**Apex1 (DNA repair nuclease/redox regulator APEX1), Mus musculus (entries 1 to 221 of 442)**

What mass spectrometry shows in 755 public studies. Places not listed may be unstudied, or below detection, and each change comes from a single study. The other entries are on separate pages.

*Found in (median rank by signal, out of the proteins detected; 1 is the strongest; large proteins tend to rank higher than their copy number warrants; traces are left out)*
- spleen T cells — #140 of 3300 (1 study)
- spleen B cells — #200 of 5900 (2 studies, 190 to 220)
- BV-2 cells — #210 of 6000 (5 studies, 160 to 580)
- microglia — #220 of 5600 (10 studies, middle half 180 to 320)
- inhibitory forebrain neurons — #180 of 3800 (1 study)
- BMA3.1A7 cells — #230 of 5500 (1 study)
- marginal zone B cells — #210 of 4900 (1 study)
- splenic marginal zone B cells — #220 of 4900 (1 study)
- IMG microglial cells — #280 of 7700 (2 studies, 180 to 370)
- neuroblastoma tumor — #310 of 8200 (2 studies, 280 to 330)
- naive CD8+ T cells — #240 of 4700 (2 studies, 140 to 330)
- rod photoreceptors — #120 of 1100 (1 study)
- activated B cells — #320 of 7800 (2 studies, 240 to 390)
- CGR8 cells — #280 of 6000 (1 study)
- embryonic cerebral cortex — #290 of 6200 (2 studies, 210 to 370)
- forebrain excitatory neurons — #270 of 4700 (1 study)
- preMegE bone marrow progenitors — #270 of 4200 (1 study)
- Hoxb8 progenitor cells — #300 of 4800 (1 study)
- naive CD4+ T cells — #250 of 3500 (4 studies, 180 to 420)
- splenic CD4+ T cells — #180 of 1700 (1 study)
- retinal progenitor cells — #300 of 4700 (1 study)
- pluripotent stem cells — #370 of 7000 (1 study)
- peritoneal exudate cells — #330 of 4700 (1 study)
- cortical GFP-negative cells — #300 of 3900 (2 studies, 280 to 320)
- preCFU-E bone marrow progenitors — #340 of 4400 (1 study)
- neocortex — #370 of 5100 (1 study)
- embryo head — #470 of 7400 (1 study)
- cancer-associated fibroblasts — #430 of 5500 (1 study)
- leukemia stem cells — #450 of 6100 (2 studies, 370 to 540)
- activated splenocytes — #420 of 5000 (1 study)
- AML cells — #440 of 5600 (1 study)
- blood progenitor cells — #540 of 8300 (1 study)
- muscle stem cells — #460 of 5900 (2 studies, 160 to 770)
- splenic red pulp macrophages — #490 of 6400 (1 study)
- B cells — #470 of 6000 (3 studies, 260 to 1900)
- spermatogonia — #490 of 5900 (2 studies, 300 to 680)
- neural stem cells — #380 of 3600 (4 studies, 260 to 580)
- head — #490 of 5800 (1 study)
- MutuDC cells — #520 of 6400 (1 study)
- embryonic stem cells — #470 of 4900 (26 studies, middle half 370 to 700)
- E0771 cells — #520 of 6000 (1 study)
- ovary — #560 of 6900 (2 studies, 430 to 680)
- KP-1 cells — #400 of 3600 (1 study)
- iKras PDAC cells — #480 of 5100 (1 study)
- thymus — #610 of 7800 (3 studies, 540 to 1000)
- CD4+ T cells — #540 of 6100 (9 studies, middle half 350 to 610)
- anterior presomitic mesoderm — #620 of 7500 (1 study)
- spinal cord neural stem cells — #530 of 5400 (1 study)
- PMJ2-R cells — #140 of 370 (1 study)
- neural retina — #570 of 6200 (2 studies, 540 to 610)
- fetal liver HSPCs — #450 of 3800 (1 study)
- posterior presomitic mesoderm — #630 of 7400 (1 study)
- spinal cord stem cell cultures — #510 of 4900 (1 study)
- gastruloids — #520 of 5000 (1 study)
- Pfa1 cells — #470 of 4100 (1 study)
- pancreatic epithelial cells — #540 of 5400 (1 study)
- C2C12 cells — #640 of 7200 (1 study)
- immortalized macrophages — #530 of 4900 (1 study)
- MEF cells — #540 of 5100 (1 study)
- J774A.1 cells — #590 of 5900 (1 study)
- tenocytes — #610 of 6200 (1 study)
- peritoneal macrophages — #640 of 6800 (1 study)
- bone marrow pro/pre-B cells — #500 of 4200 (1 study)
- somites — #680 of 7500 (1 study)
- activated CD4+ T cells — #540 of 4600 (2 studies, 470 to 610)
- Hoxb8-FL cells — #400 of 2600 (1 study)
- cone photoreceptors — #270 of 1100 (1 study)
- cultured microglia — #670 of 7000 (1 study)
- small cell lung cancer cells — #600 of 5700 (1 study)
- KPK cells — #480 of 3700 (1 study)
- paw skin — #670 of 6900 (2 studies, 650 to 680)
- pre-B cells — #440 of 3000 (2 studies, 360 to 520)
- AML12 cells — #520 of 4100 (3 studies, 320 to 600)
- dentate gyrus granule cell layer — #500 of 3700 (1 study)
- Ba/F3 cells — #580 of 4900 (3 studies, 320 to 600)
- neural progenitor cells — #560 of 4600 (2 studies, 460 to 670)
- spleen — #650 of 6100 (13 studies, middle half 540 to 860)
- cortical neurons (Mus musculus with West Nile virus) — #580 of 4800 (1 study)
- lineage-negative bone marrow cells — #530 of 4000 (1 study)
- Neuro-2a cells — #620 of 5200 (4 studies, 480 to 730)
- retina — #480 of 3000 (16 studies, middle half 370 to 670)
- bEnd.3 cells — #650 of 5300 (2 studies, 580 to 710)
- immortalized bone marrow-derived macrophages — #590 of 4400 (5 studies, 210 to 920)
- small intestine — #690 of 6000 (2 studies, 600 to 780)
- cardiac outflow tract — #710 of 6200 (1 study)
- LSK hematopoietic stem and progenitor cells — #350 of 1500 (1 study)
- intestinal organoids — #610 of 4600 (3 studies, 380 to 950)
- embryo — #700 of 5700 (1 study)
- bone marrow inflammatory monocytes — #770 of 6700 (1 study)
- podocytes — #700 of 5500 (2 studies, 420 to 970)
- cortical cultures (Mus musculus with Human alphaherpesvirus 1) — #600 of 4100 (1 study)
- RAW264.7 cells (Mus musculus with Streptococcus suis) — #500 of 2800 (1 study)
- hematopoietic progenitor cells — #820 of 6600 (1 study)
- spinal cord macrophages — #920 of 8400 (1 study)
- embryonic fibroblasts — #700 of 4800 (26 studies, middle half 560 to 900)
- RAW264.7 cells — #630 of 3800 (6 studies, 310 to 1800)
- mammary tumor cells — #530 of 2800 (2 studies, 530 to 540)
- hepatoma cells — #950 of 8600 (1 study)
- T-cell blasts — #670 of 4100 (1 study)
- large intestine — #920 of 7300 (1 study)
- blastocyst — #700 of 4200 (5 studies, 460 to 1000)
- spermatocytes — #900 of 7000 (1 study)
- bone marrow monocytes — #690 of 4100 (1 study)
- mIMCD-3 cells — #770 of 5100 (2 studies, 720 to 820)
- blood myeloid cells — #840 of 6000 (1 study)
- kidney medullary cells — #710 of 4200 (1 study)
- peripheral nerve — #590 of 2900 (1 study)
- tail tendon — #530 of 2300 (1 study)
- peritoneal mast cells — #760 of 4700 (1 study)
- jejunum — #820 of 5400 (3 studies, 760 to 1500)
- brain interstitial fluid — #250 of 510 (1 study)
- muscle satellite cells — #590 of 2700 (1 study)
- CLU177 cells — #730 of 4100 (1 study)
- skin fibroblasts — #840 of 5400 (1 study)
- ileum — #710 of 3800 (2 studies, 400 to 1000)
- Th2 cells — #980 of 7200 (2 studies, 400 to 1600)
- lens — #640 of 3100 (2 studies, 380 to 900)
- N9 microglia — #920 of 6300 (1 study)
- cytotoxic T cells — #950 of 6600 (5 studies, 740 to 1000)
- suprachiasmatic nucleus — #460 of 1500 (1 study)
- CD8+ T cells — #970 of 6500 (15 studies, middle half 450 to 1100)
- primary neurons — #1200 of 9200 (1 study)
- LM3 cells — #920 of 5800 (1 study)
- distal colon — #940 of 6000 (1 study)
- Hoxb8-derived neutrophils — #760 of 3900 (1 study)
- cortical cultures — #800 of 4200 (1 study)
- fibroblasts — #990 of 6400 (2 studies, 640 to 1300)
- round spermatids — #970 of 6100 (2 studies, 670 to 1300)
- lymph node T cells — #1000 of 7000 (1 study)
- natural killer cells — #840 of 4600 (2 studies, 500 to 1200)
- forearm bone — #1000 of 6400 (1 study)
- Hepa 1-6 cells — #980 of 6100 (2 studies, 570 to 1400)
- gonadal adipose tissue — #1000 of 6400 (1 study)
- glomerular endothelial cells — #800 of 4000 (1 study)
- hematopoietic stem cells — #500 of 1500 (3 studies, 250 to 1500)
- NIH-3T3 cells — #840 of 4300 (9 studies, middle half 770 to 1000)
- Paneth cells (Mus musculus with Salmonella enterica) — #870 of 4600 (1 study)
- T cells — #920 of 5100 (4 studies, 320 to 1000)
- alveolar macrophages — #830 of 4000 (1 study)
- intestinal epithelial cells — #1100 of 7300 (1 study)
- midbrain — #930 of 5100 (1 study)
- Hoxb8-derived macrophages — #940 of 5100 (2 studies, 750 to 1100)
- proximal colon — #1000 of 5900 (1 study)
- Paneth cells — #900 of 4600 (1 study)
- osteoclasts — #780 of 3400 (1 study)
- Pfa1 embryonic fibroblasts — #590 of 1900 (1 study)
- reprogrammed hepatocytes — #830 of 3800 (1 study)
- primary myoblasts — #960 of 5000 (2 studies, 760 to 1200)
- C2C12 myoblasts — #570 of 1700 (1 study)
- macrophages — #1000 of 5500 (2 studies)
- preosteoclasts — #1000 of 5600 (1 study)
- pancreas — #970 of 4800 (4 studies, 660 to 1700)
- nucleus pulposus — #910 of 4300 (1 study)
- Th17 cells — #950 of 4600 (2 studies, 820 to 1100)
- pelvis — #1100 of 6100 (1 study)
- mammary xenograft tumor (Homo sapiens with Mus musculus) — #1300 of 8100 (1 study)
- testis — #1100 of 5500 (8 studies, middle half 950 to 1600)
- MPC3 cells — #720 of 2500 (1 study)
- RIL-175 cells — #630 of 1900 (1 study)
- forebrain — #1300 of 7600 (1 study)
- pancreatic cancer organoids — #1000 of 5100 (1 study)
- cerebellum — #890 of 3600 (11 studies, middle half 750 to 1600)
- Y1 cells — #880 of 3400 (1 study)
- abscess interface (Mus musculus with Staphylococcus aureus) — #720 of 2200 (1 study)
- stomach — #1300 of 7700 (3 studies, 1200 to 1300)
- femur — #1200 of 6200 (1 study)
- subcutaneous white adipose tissue — #1200 of 6100 (3 studies, 1100 to 1400)
- calvaria — #1000 of 4600 (1 study)
- 3T3-L1 adipocytes — #850 of 3000 (1 study)
- bone marrow-derived macrophages — #1100 of 5100 (11 studies, middle half 860 to 1300)
- diaphragm — #1200 of 6100 (1 study)
- lung adenocarcinoma cells — #1200 of 5500 (1 study)
- morula — #900 of 3300 (3 studies, 710 to 1500)
- lung tumor — #1100 of 5000 (2 studies, 690 to 1600)
- calvarial osteoblasts — #1100 of 4800 (1 study)
- lung tumor-derived cells — #680 of 1800 (1 study)
- B16-F10 cells — #1400 of 7400 (1 study)
- pericytes — #1100 of 5000 (1 study)
- gonadal white adipocytes — #1400 of 7600 (1 study)
- colon crypt stem cells — #650 of 1600 (1 study)
- TtT/GF cells — #730 of 2000 (1 study)
- cortex — #950 of 3400 (4 studies, 910 to 2200)
- bone marrow — #1100 of 4400 (4 studies, 670 to 1400)
- nucleus accumbens — #1200 of 5400 (1 study)
- glomeruli — #1600 of 9700 (1 study)
- liver-recruited macrophages — #1100 of 4600 (1 study)
- bone marrow neutrophils — #1100 of 4000 (3 studies, 790 to 1200)
- LLC cells — #1200 of 5500 (1 study)
- NSC-34 cells — #1300 of 6300 (1 study)
- renal proximal tubule cells — #770 of 2000 (1 study)
- cardiac endothelial cells — #790 of 2100 (1 study)
- glomerulus — #1200 of 5100 (4 studies, 920 to 1500)
- dorsal root ganglion — #1500 of 7900 (3 studies, 1500 to 1600)
- cortical neurons — #1200 of 4900 (9 studies, middle half 730 to 1300)
- colon epithelial cells — #1300 of 5800 (4 studies, 820 to 2300)
- NCU10K cells — #1100 of 3600 (1 study)
- pancreatic cancer cells — #1500 of 7100 (1 study)
- C2C12 myotubes — #1100 of 3700 (4 studies, 1000 to 1700)
- forepaw — #1100 of 3500 (1 study)
- lung fibroblasts — #1500 of 7100 (1 study)
- prostate — #1000 of 3100 (2 studies, 880 to 1200)
- adipose tissue — #1500 of 6500 (1 study)
- back skin — #1100 of 3600 (1 study)
- pancreatic islets — #1500 of 5900 (5 studies, 990 to 1900)
- thoracic aorta — #1700 of 7900 (1 study)
- EpH4 cells — #810 of 1800 (1 study)
- olfactory bulb — #1200 of 3600 (3 studies, 1000 to 1300)
- blood basophils — #1200 of 3700 (1 study)
- lung — #1500 of 5700 (19 studies, middle half 1100 to 1800)
- CT26 cells — #880 of 2100 (1 study)
- colon (Mus musculus with Citrobacter rodentium) — #1300 of 4700 (1 study)
- mesangial cells — #1200 of 3500 (1 study)
- mast cells — #1600 of 6600 (1 study)
- ML-1 cells — #1700 of 7000 (1 study)
- liver — #1400 of 4800 (85 studies, middle half 1100 to 1600)
- cortico-hippocampal neurons — #1200 of 3800 (1 study)
- cecum — #1300 of 4200 (1 study)
- back skin dermis — #870 of 1900 (1 study)
- colon — #1200 of 3300 (12 studies, middle half 1100 to 1200)
- granulosa cells — #1100 of 3200 (1 study)
- superior mesenteric artery — #1000 of 2400 (1 study)